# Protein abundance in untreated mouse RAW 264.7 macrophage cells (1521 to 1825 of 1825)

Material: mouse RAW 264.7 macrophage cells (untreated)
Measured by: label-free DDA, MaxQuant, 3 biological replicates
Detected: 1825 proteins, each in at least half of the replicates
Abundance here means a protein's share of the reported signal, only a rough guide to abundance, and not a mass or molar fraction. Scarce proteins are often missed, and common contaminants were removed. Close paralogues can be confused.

Bromodomain adjacent to zinc finger domain protein 1A (Baz1a): 20 ppm; GPI ethanolamine phosphate transferase 1 (Pign): 20 ppm; Guanine nucleotide-binding protein G(I)/G(S)/G(O) subunit gamma-5 (Gng5): 20 ppm; RNA N(6)-adenosine-methyltransferase METTL16 (Mettl16): 20 ppm; Protein mono-ADP-ribosyltransferase PARP14 (Parp14): 20 ppm; N-terminal Xaa-Pro-Lys N-methyltransferase 1 (Ntmt1): 20 ppm, found in 2 of 3; Thioredoxin domain-containing protein 12 (Txndc12): 20 ppm, found in 2 of 3; Proto-oncogene vav (Vav1): 20 ppm; FUN14 domain-containing protein 2 (Fundc2): 20 ppm; Procathepsin L (Ctsl): 20 ppm; Parafibromin (Cdc73): 20 ppm; Stimulator of interferon genes protein (Sting1): 20 ppm; U3 small nucleolar RNA-associated protein NOL7 (Nol7): 20 ppm; Nucleoporin Nup37 (Nup37): 20 ppm, found in 2 of 3; Serine/threonine-protein kinase 10 (Stk10): 20 ppm, found in 2 of 3; Replication factor C subunit 1 (Rfc1): 20 ppm, found in 2 of 3; THO complex subunit 2 (Thoc2): 20 ppm; Elongation factor-like GTPase 1 (Efl1): 19 ppm; Superkiller complex protein 2 (Skic2): 19 ppm; Calcium/calmodulin-dependent protein kinase type 1 (Camk1): 19 ppm; N-alpha-acetyltransferase 50 (Naa50): 19 ppm, found in 2 of 3; Hsp70-binding protein 1 (Hspbp1): 19 ppm, found in 2 of 3; Endoplasmic reticulum aminopeptidase 1 (Erap1): 19 ppm.
Guanine nucleotide-binding protein G(q) subunit alpha (Gnaq/Gna11/Gna14): 19 ppm, found in 2 of 3; Elongator complex protein 3 (Elp3): 19 ppm; Thioredoxin-related transmembrane protein 4 (Tmx4): 19 ppm; Transmembrane 9 superfamily member 3 (Tm9sf3): 19 ppm; Thyroid hormone receptor-associated protein 3 (Thrap3): 19 ppm; Ubiquitin carboxyl-terminal hydrolase 39 (Usp39): 18 ppm; Oxysterol-binding protein 1 (Osbp): 18 ppm; Nuclear valosin-containing protein-like (Nvl): 18 ppm; Synaptosomal-associated protein 29 (Snap29): 18 ppm, found in 2 of 3; Interferon-activable protein 204 (Ifi204): 18 ppm; Guanine nucleotide-binding protein G(s) subunit alpha isoforms short (Gnas): 18 ppm; Superkiller complex protein 8 (Skic8): 18 ppm; TBC1 domain family member 23 (Tbc1d23): 18 ppm, found in 2 of 3; Phosphoinositide 3-kinase adapter protein 1 (Pik3ap1): 18 ppm; ESF1 homolog (Esf1): 18 ppm; RNA-binding protein 28 (Rbm28): 18 ppm, found in 2 of 3; E3 ubiquitin-protein ligase ARIH1 (Arih1): 18 ppm; Anamorsin (Ciapin1): 18 ppm, found in 2 of 3; Small nuclear ribonucleoprotein G (Snrpg): 18 ppm; Protein HTATIP2 (Htatip2): 17 ppm; Synapse-associated protein 1 (Syap1): 17 ppm; Microtubule-associated protein 1B (Map1b): 17 ppm; Sister chromatid cohesion protein PDS5 homolog B (Pds5b): 17 ppm.
Rho guanine nucleotide exchange factor 2 (Arhgef2): 17 ppm, found in 2 of 3; RNA polymerase II subunit A C-terminal domain phosphatase SSU72 (Ssu72): 17 ppm, found in 2 of 3; DNA-directed RNA polymerase II subunit RPB11 (Polr2j): 17 ppm; MICOS complex subunit Mic10 (Micos10): 17 ppm, found in 2 of 3; Pre-mRNA-splicing factor 38B (Prpf38b): 17 ppm; CD63 antigen (Cd63): 17 ppm; Glutathione S-transferase omega-1 (Gsto1/Gsto2): 17 ppm; Sorting nexin-12 (Snx12): 17 ppm, found in 2 of 3; Tensin-3 (Tns3): 17 ppm; Pleckstrin homology domain-containing family A member 2 (Plekha2): 17 ppm, found in 2 of 3; Signal peptidase complex subunit 2 (Spcs2): 17 ppm, found in 2 of 3; Tumor necrosis factor receptor type 1-associated DEATH domain protein (Tradd): 17 ppm, found in 2 of 3; E3 ubiquitin-protein ligase RBX1 (Rbx1): 17 ppm, found in 2 of 3; Ubiquitin-like domain-containing CTD phosphatase 1 (Ublcp1): 17 ppm, found in 2 of 3; Protein SEC13 homolog (Sec13): 17 ppm; PEST proteolytic signal-containing nuclear protein (Pcnp): 17 ppm; Nuclear pore complex protein Nup98-Nup96 (Nup98): 17 ppm; 3-hydroxyisobutyryl-CoA hydrolase, mitochondrial (Hibch): 17 ppm, found in 2 of 3; Neutral cholesterol ester hydrolase 1 (Nceh1): 17 ppm, found in 2 of 3; Bcl-2-like protein 1 (Bcl2l1): 17 ppm; Arf-GAP with Rho-GAP domain, ANK repeat and PH domain-containing protein 1 (Arap1): 17 ppm; Nuclear pore complex protein Nup214 (Nup214): 16 ppm; MORC family CW-type zinc finger protein 3 (Morc3): 16 ppm.
Mitotic spindle assembly checkpoint protein MAD2A (Mad2l1): 16 ppm, found in 2 of 3; Vesicle-associated membrane protein-associated protein A (Vapa): 16 ppm; RNA-binding protein 12 (Rbm12): 16 ppm, found in 2 of 3; Zinc transporter ZIP11 (Slc39a11): 16 ppm, found in 2 of 3; Aspartyl aminopeptidase (Dnpep): 16 ppm; N-acylethanolamine-hydrolyzing acid amidase (Naaa): 16 ppm, found in 2 of 3; Protein phosphatase 3 catalytic subunit alpha (Ppp3ca/Ppp3cb/Ppp3cc): 16 ppm, found in 2 of 3; Guanosine-3',5'-bis(diphosphate) 3'-pyrophosphohydrolase MESH1 (Hddc3): 16 ppm, found in 2 of 3; Ras-related protein Rab-9A (Rab9a): 16 ppm; ADP-ribosylation factor-like protein 1 (Arl1): 16 ppm; Small ribosomal subunit protein mS27 (Mrps27): 16 ppm; Peroxisomal multifunctional enzyme type 2 (Hsd17b4): 16 ppm; B-cell lymphoma/leukemia 10 (Bcl10): 16 ppm, found in 2 of 3; Reticulon-3 (Rtn3): 16 ppm, found in 2 of 3; BTB/POZ domain-containing protein KCTD12 (Kctd12): 16 ppm; Large ribosomal subunit protein mL62 (Mrpl58): 16 ppm, found in 2 of 3; Annexin A7 (Anxa7): 16 ppm, found in 2 of 3; Lysosomal acid glucosylceramidase (Gba1): 16 ppm; Chromobox protein homolog 5 (Cbx5): 16 ppm, found in 2 of 3; Transcriptional regulator protein Pur-beta (Purb): 16 ppm; Aladin (Aaas): 16 ppm, found in 2 of 3; Lymphocyte cytosolic protein 2 (Lcp2): 16 ppm, found in 2 of 3; RNA-binding protein 26 (Rbm26): 16 ppm.
Sarcoplasmic/endoplasmic reticulum calcium ATPase 3 (Atp2a3): 16 ppm, found in 2 of 3; Large ribosomal subunit protein mL37 (Mrpl37): 16 ppm, found in 2 of 3; Protein BUD31 homolog (Bud31): 16 ppm; Inosine-5'-monophosphate dehydrogenase 1 (Impdh1): 16 ppm, found in 2 of 3; Coronin-1C (Coro1c): 16 ppm; SEC23-interacting protein (Sec23ip): 16 ppm, found in 2 of 3; Ribosome biogenesis protein BOP1 (Bop1): 15 ppm, found in 2 of 3; WD repeat-containing protein 43 (Wdr43): 15 ppm; Tudor and KH domain-containing protein (Tdrkh): 15 ppm, found in 2 of 3; Large ribosomal subunit protein mL65 (Mrps30): 15 ppm, found in 2 of 3; ATP-binding cassette sub-family D member 3 (Abcd3): 15 ppm, found in 2 of 3; Scaffold protein ILK (Ilk): 15 ppm; FAS-associated factor 1 (Faf1): 15 ppm, found in 2 of 3; Heat shock 70 kDa protein 13 (Hspa13): 15 ppm; GPI-anchor transamidase component PIGS (Pigs): 15 ppm, found in 2 of 3; Uridine-cytidine kinase 2 (Uck2): 15 ppm, found in 2 of 3; Peptidyl-prolyl cis-trans isomerase G (Ppig): 15 ppm; Receptor-type tyrosine-protein phosphatase eta (Ptprj): 15 ppm, found in 2 of 3; Gamma-parvin (Parvg): 15 ppm, found in 2 of 3; Chromodomain-helicase-DNA-binding protein 5 (Chd5): 15 ppm, found in 2 of 3; Caspase-8 (Casp8): 15 ppm, found in 2 of 3; tRNA (guanine(6)-N(2))-methyltransferase THUMP3 (Thumpd3): 15 ppm; Endophilin-B1 (Sh3glb1): 15 ppm.
Vacuolar ATPase assembly protein VMA12 (Vma12): 15 ppm, found in 2 of 3; 5'-3' exonuclease PLD4 (Pld4): 15 ppm, found in 2 of 3; Protein IWS1 homolog (Iws1): 15 ppm; Telomere-associated protein RIF1 (Rif1): 15 ppm; Very-long-chain 3-oxoacyl-CoA reductase (Hsd17b12): 15 ppm; Small ribosomal subunit protein mS39 (Ptcd3): 15 ppm; Endophilin-B2 (Sh3glb2): 15 ppm, found in 2 of 3; Cytoplasmic dynein 1 intermediate chain 2 (Dync1i2): 14 ppm, found in 2 of 3; HCLS1-associated protein X-1 (Hax1): 14 ppm, found in 2 of 3; Nuclear pore membrane glycoprotein 210 (Nup210): 14 ppm; Transcriptional regulator QRICH1 (Qrich1): 14 ppm; NADH dehydrogenase [ubiquinone] flavoprotein 1, mitochondrial (Ndufv1): 14 ppm; Golgin subfamily A member 7 (Golga7): 14 ppm, found in 2 of 3; BRO1 domain-containing protein BROX (Brox): 14 ppm, found in 2 of 3; Copine-1 (Cpne1): 14 ppm; Protein transport protein Sec23B (Sec23b): 14 ppm, found in 2 of 3; Gamma-interferon-inducible lysosomal thiol reductase (Ifi30): 14 ppm, found in 2 of 3; Regulator of chromosome condensation (Rcc1): 14 ppm, found in 2 of 3; Transmembrane protein 43 (Tmem43): 14 ppm, found in 2 of 3; GEM-interacting protein (Gmip): 14 ppm, found in 2 of 3; U3 small nucleolar RNA-associated protein 18 homolog (Utp18): 14 ppm, found in 2 of 3; Calcium load-activated calcium channel (Tmco1): 14 ppm, found in 2 of 3; Zinc phosphodiesterase ELAC protein 2 (Elac2): 14 ppm, found in 2 of 3.
Ribonuclease P protein subunit p30 (Rpp30): 14 ppm, found in 2 of 3; cAMP-dependent protein kinase catalytic subunit alpha (Prkaca): 14 ppm; BRCA2 and CDKN1A-interacting protein (Bccip): 14 ppm; Casein kinase II subunit beta (Csnk2b): 14 ppm, found in 2 of 3; Ribosomal protein S6 kinase alpha-1 (Rps6ka1): 13 ppm, found in 2 of 3; Small ribosomal subunit protein mS22 (Mrps22): 13 ppm; Protein FAM50A (Fam50a): 13 ppm, found in 2 of 3; Mitochondrial amidoxime reducing component 2 (Mtarc2): 13 ppm; Unconventional myosin-Va (Myo5a): 13 ppm; Dedicator of cytokinesis protein 8 (Dock8): 13 ppm, found in 2 of 3; Transient receptor potential cation channel subfamily V member 2 (Trpv2): 13 ppm; Aflatoxin B1 aldehyde reductase member 2 (Akr7a2): 13 ppm; Vacuolar protein sorting-associated protein 26A (Vps26a): 13 ppm, found in 2 of 3; Mannose-P-dolichol utilization defect 1 protein (Mpdu1): 13 ppm; Constitutive coactivator of PPAR-gamma-like protein 1 (FAM120A): 13 ppm; RNA-binding protein FXR2 (Fxr2): 13 ppm; Integrin alpha-4 (Itga4): 13 ppm, found in 2 of 3; Protein BRICK1 (Brk1): 13 ppm, found in 2 of 3; CCA tRNA nucleotidyltransferase 1, mitochondrial (Trnt1): 13 ppm, found in 2 of 3; SH2/SH3 adapter protein Nck1 (Nck1): 13 ppm, found in 2 of 3; Prenylcysteine oxidase 1 (Pcyox1): 12 ppm, found in 2 of 3; Transmembrane protein 87A (Tmem87a): 12 ppm; RAC-alpha serine/threonine-protein kinase (Akt1): 12 ppm, found in 2 of 3.
GDP-fucose protein O-fucosyltransferase 2 (Pofut2): 12 ppm, found in 2 of 3; PDZ and LIM domain protein 5 (Pdlim5): 12 ppm; Ras suppressor protein 1 (Rsu1): 12 ppm; IQ motif and SEC7 domain-containing protein 1 (Iqsec1): 12 ppm, found in 2 of 3; Oxygen-dependent coproporphyrinogen-III oxidase, mitochondrial (Cpox): 12 ppm, found in 2 of 3; Partner of Y14 and mago (Pym1): 12 ppm, found in 2 of 3; Actin-related protein 2 (Actr2): 12 ppm; Cleavage and polyadenylation specificity factor subunit 3 (Cpsf3): 12 ppm; Ras GTPase-activating protein-binding protein 2 (G3bp2): 12 ppm, found in 2 of 3; Serine/threonine-protein kinase Nek7 (Nek7/Nek6): 12 ppm, found in 2 of 3; Swi5-dependent recombination DNA repair protein 1 homolog (Sfr1): 12 ppm, found in 2 of 3; Protein FAM136A (Fam136a): 12 ppm, found in 2 of 3; Myeloid cell nuclear differentiation antigen-like protein (Mndal): 12 ppm, found in 2 of 3; HEAT repeat-containing protein 3 (Heatr3): 12 ppm; SWI/SNF-related matrix-associated actin-dependent regulator of chromatin subfamily D member 2 (Smarcd2): 12 ppm, found in 2 of 3; Ubiquitin-conjugating enzyme E2 R2 (Ube2r2): 12 ppm, found in 2 of 3; ATPase family AAA domain-containing protein 3A (Atad3a): 12 ppm, found in 2 of 3; Ran-binding protein 3 (Ranbp3): 12 ppm; Aldehyde dehydrogenase family 3 member A2 (Aldh3a2): 12 ppm; Protein unc-119 homolog A (Unc119): 12 ppm, found in 2 of 3; Nucleoporin NDC1 (Ndc1): 12 ppm, found in 2 of 3; Protein VAC14 homolog (Vac14): 12 ppm, found in 2 of 3; Twinfilin-2 (Twf2): 12 ppm.
Phosphatidylinositol 3-kinase regulatory subunit alpha (Pik3r1): 11 ppm; 2'-5'-oligoadenylate synthase-like protein 1 (Oasl1): 11 ppm, found in 2 of 3; Dedicator of cytokinesis protein 5 (Dock5): 11 ppm, found in 2 of 3; AMP deaminase 2 (Ampd2): 11 ppm, found in 2 of 3; Xaa-Pro aminopeptidase 3 (Xpnpep3): 11 ppm, found in 2 of 3; Queuosine 5'-phosphate N-glycosylase/hydrolase (QNG1): 11 ppm, found in 2 of 3; Coatomer subunit gamma-2 (Copg2): 11 ppm, found in 2 of 3; GPI-anchor transamidase (Pigk): 11 ppm, found in 2 of 3; Atlastin-2 (Atl2): 11 ppm, found in 2 of 3; Pre-mRNA-splicing factor 18 (Prpf18): 11 ppm; 5'-3' exoribonuclease 2 (Xrn2): 11 ppm, found in 2 of 3; SLIT-ROBO Rho GTPase-activating protein 2 (Srgap2): 11 ppm; Lysophosphatidylserine lipase ABHD12 (Abhd12): 11 ppm, found in 2 of 3; Tricarboxylate transport protein, mitochondrial (Slc25a1): 11 ppm, found in 2 of 3; Lipid droplet-regulating VLDL assembly factor AUP1 (Aup1): 11 ppm; Large ribosomal subunit protein uL4m (Mrpl4): 11 ppm, found in 2 of 3; Renin receptor (Atp6ap2): 10 ppm, found in 2 of 3; Mitogen-activated protein kinase kinase kinase 20 (Map3k20): 10 ppm, found in 2 of 3; Platelet-activating factor acetylhydrolase IB subunit beta (Pafah1b1): 10 ppm, found in 2 of 3; UBX domain-containing protein 4 (Ubxn4): 10 ppm, found in 2 of 3; Nck-associated protein 1-like (Nckap1l): 10 ppm, found in 2 of 3; Ubiquitin-protein ligase E3A (Ube3a): 10 ppm, found in 2 of 3; CCR4-NOT transcription complex subunit 1 (Cnot1): 10 ppm, found in 2 of 3.
Kelch repeat and BTB domain-containing protein 11 (Kbtbd11): 10 ppm, found in 2 of 3; Unconventional myosin-IXb (Myo9b): 10 ppm; Long-chain-fatty-acid--CoA ligase 1 (Acsl1): 10 ppm, found in 2 of 3; F-box-like/WD repeat-containing protein TBL1X (Tbl1x): 10 ppm, found in 2 of 3; Vacuolar protein sorting-associated protein 18 homolog (Vps18): 10 ppm, found in 2 of 3; Echinoderm microtubule-associated protein-like 4 (Eml4): 10 ppm, found in 2 of 3; ER membrane protein complex subunit 1 (Emc1): 9.9 ppm, found in 2 of 3; Large ribosomal subunit protein uL23m (Mrpl23): 9.9 ppm, found in 2 of 3; Platelet glycoprotein 4 (Cd36): 9.9 ppm, found in 2 of 3; Complex I assembly factor ACAD9, mitochondrial (Acad9): 9.8 ppm, found in 2 of 3; Acetoacetyl-CoA synthetase (Aacs): 9.8 ppm; Lysophosphatidylcholine acyltransferase 1 (Lpcat1): 9.8 ppm; Tyrosine-protein kinase Lyn (Lyn): 9.7 ppm, found in 2 of 3; Small ubiquitin-related modifier 1 (Sumo1): 9.7 ppm, found in 2 of 3; Protein PALS2 (Pals2): 9.7 ppm, found in 2 of 3; Cullin-2 (Cul2): 9.6 ppm, found in 2 of 3; Ubiquitin-conjugating enzyme E2 variant 3 (Uevld): 9.5 ppm; Ribonucleoside-diphosphate reductase large subunit (Rrm1): 9.5 ppm; Dual E2 ubiquitin-conjugating enzyme/E3 ubiquitin-protein ligase BIRC6 (Birc6): 9.4 ppm; Serine/threonine-protein kinase 38 (Stk38): 9.3 ppm, found in 2 of 3; Integrin-linked kinase-associated serine/threonine phosphatase 2C (Ilkap): 9.3 ppm; Ragulator complex protein LAMTOR3 (Lamtor3): 9.1 ppm, found in 2 of 3; DCC-interacting protein 13-beta (Appl2): 9 ppm, found in 2 of 3.
[Pyruvate dehydrogenase (acetyl-transferring)] kinase isozyme 1, mitochondrial (Pdk1): 9 ppm; Heterogeneous nuclear ribonucleoprotein L-like (Hnrnpll): 8.9 ppm; Estradiol 17-beta-dehydrogenase 11 (Hsd17b11): 8.8 ppm, found in 2 of 3; Myeloid-associated differentiation marker (Myadm): 8.8 ppm, found in 2 of 3; Omega-amidase NIT2 (Nit2): 8.8 ppm, found in 2 of 3; Protein CREG1 (Creg1): 8.7 ppm, found in 2 of 3; Nuclear pore complex protein Nup160 (Nup160): 8.7 ppm, found in 2 of 3; Calcium homeostasis endoplasmic reticulum protein (Cherp): 8.6 ppm, found in 2 of 3; Dipeptidyl peptidase 1 (Ctsc): 8.6 ppm, found in 2 of 3; Small nuclear ribonucleoprotein Sm D2 (Snrpd2): 8.6 ppm, found in 2 of 3; Glutamine amidotransferase-like class 1 domain-containing protein 1 (Gatd1): 8.5 ppm; FAD-linked sulfhydryl oxidase ALR (Gfer): 8.4 ppm, found in 2 of 3; Iron-sulfur clusters transporter ABCB7, mitochondrial (Abcb7): 8.3 ppm, found in 2 of 3; Ceramide synthase 2 (Cers2): 8.3 ppm, found in 2 of 3; Condensin complex subunit 2 (Ncaph): 8.2 ppm; Synaptosomal-associated protein 23 (Snap23): 8.1 ppm, found in 2 of 3; Negative elongation factor B (Nelfb): 8.1 ppm; Synaptophysin-like protein 1 (Sypl1): 8 ppm, found in 2 of 3; Ubiquitin conjugation factor E4 B (Ube4b): 8 ppm, found in 2 of 3; Methylosome protein WDR77 (Wdr77): 7.9 ppm, found in 2 of 3; RNA 3'-terminal phosphate cyclase-like protein (Rcl1): 7.8 ppm, found in 2 of 3; NACHT, LRR and PYD domains-containing protein 3 (Nlrp3): 7.8 ppm, found in 2 of 3; Cyclin-dependent kinase 5 (Cdk5): 7.7 ppm, found in 2 of 3.
Synaptobrevin homolog YKT6 (Ykt6): 7.6 ppm, found in 2 of 3; Receptor expression-enhancing protein 5 (Reep5): 7.6 ppm, found in 2 of 3; Proton-activated chloride channel (Pacc1): 7.4 ppm; Sprouty-related, EVH1 domain-containing protein 1 (Spred1): 7.4 ppm, found in 2 of 3; Spliceosome associated factor 3, U4/U6 recycling protein (Sart3): 7.4 ppm; Transmembrane and coiled-coil domains protein 2 (Tmcc2): 7.2 ppm, found in 2 of 3; DNA-directed RNA polymerases I, II, and III subunit RPABC3 (Polr2h): 7.2 ppm; COP9 signalosome complex subunit 2 (Cops2): 7.1 ppm, found in 2 of 3; ADP-ribosylation factor 5 (Arf5): 7 ppm; Ceramide synthase 6 (Cers6): 7 ppm, found in 2 of 3; Signal transducer and activator of transcription 2 (Stat2): 6.9 ppm, found in 2 of 3; Eukaryotic translation initiation factor 2A (Eif2a): 6.7 ppm, found in 2 of 3; Replication factor C subunit 5 (Rfc5): 6.7 ppm, found in 2 of 3; Epoxide hydrolase 1 (Ephx1): 6.6 ppm, found in 2 of 3; Small ribosomal subunit protein mS25 (Mrps25): 6.6 ppm, found in 2 of 3; Ribosomal oxygenase 2 (Riox2): 6.5 ppm, found in 2 of 3; DCN1-like protein 5 (Dcun1d5): 6.3 ppm, found in 2 of 3; [Pyruvate dehydrogenase (acetyl-transferring)] kinase isozyme 3, mitochondrial (Pdk3): 6.3 ppm, found in 2 of 3; Ras-related protein Rab-8B (Rab8b): 6.3 ppm; Intersectin-2 (Itsn2): 6.2 ppm, found in 2 of 3; SR-related and CTD-associated factor 8 (Scaf8): 6.2 ppm, found in 2 of 3; Complement component receptor 1-like protein (Cr1l): 6.1 ppm, found in 2 of 3; E3 ubiquitin-protein ligase UBR5 (Ubr5): 6.1 ppm, found in 2 of 3.
Dual specificity mitogen-activated protein kinase kinase 3 (Map2k3): 6 ppm, found in 2 of 3; Golgi resident protein GCP60 (Acbd3): 6 ppm, found in 2 of 3; Delta(3,5)-Delta(2,4)-dienoyl-CoA isomerase, mitochondrial (Ech1): 5.9 ppm, found in 2 of 3; Nardilysin (Nrdc): 5.9 ppm; N-alpha-acetyltransferase 40 (Naa40): 5.9 ppm, found in 2 of 3; DENN domain-containing protein 4C (Dennd4c): 5.6 ppm, found in 2 of 3; Erbin (Erbin): 5.6 ppm, found in 2 of 3; Succinate-semialdehyde dehydrogenase, mitochondrial (Aldh5a1): 5.4 ppm, found in 2 of 3; Translation initiation factor eIF2B subunit alpha (Eif2b1): 5.3 ppm, found in 2 of 3; Guanidinoacetate N-methyltransferase (Gamt): 5.3 ppm, found in 2 of 3; NHL repeat-containing protein 3 (Nhlrc3): 5.1 ppm, found in 2 of 3; Inositol 1,4,5-triphosphate receptor associated 2 (Irag2): 4.9 ppm, found in 2 of 3; NudC domain-containing protein 3 (Nudcd3): 4.9 ppm, found in 2 of 3; Endoplasmic reticulum transmembrane helix translocase (Atp13a1): 4.9 ppm, found in 2 of 3; Cytochrome P450 20A1 (Cyp20a1): 4.8 ppm, found in 2 of 3; Twinfilin-1 (Twf1): 4.7 ppm, found in 2 of 3; Hydroxyacylglutathione hydrolase, mitochondrial (Hagh): 4.7 ppm, found in 2 of 3; Serine/threonine-protein phosphatase 4 regulatory subunit 2 (Ppp4r2): 4.7 ppm, found in 2 of 3; Microtubule-associated protein 1S (Map1s): 4.2 ppm, found in 2 of 3; Ras-related protein Rab-8A (Rab8a): 4.1 ppm; Histone-arginine methyltransferase CARM1 (Carm1): 4 ppm, found in 2 of 3; Protein FAM98B (Fam98b): 3.8 ppm, found in 2 of 3; CDKN2A-interacting protein (Cdkn2aip): 3.7 ppm, found in 2 of 3.
Cholesin (Chlsn): 3.7 ppm, found in 2 of 3; U2 small nuclear ribonucleoprotein B'' (Snrpb2): 3.4 ppm, found in 2 of 3; Sorcin (Sri): 3.4 ppm, found in 2 of 3; WASH complex subunit 4 (Washc4): 2.7 ppm, found in 2 of 3; N-acetylgalactosamine-6-sulfatase (Galns): 1.7 ppm; Guanine nucleotide-binding protein G(I)/G(S)/G(O) subunit gamma-12 (Gng12): 1.6 ppm, found in 2 of 3.